# Methyl linoleate

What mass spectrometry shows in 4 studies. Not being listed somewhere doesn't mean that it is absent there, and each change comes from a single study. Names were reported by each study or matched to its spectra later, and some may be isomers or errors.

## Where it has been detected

feces (Homo sapiens with microbial community) — 1 study
leaf (Panicum maximum) — 1 study
cultured cells (Toxoplasma gondii) — 1 study
anther (Zea mays) — 1 study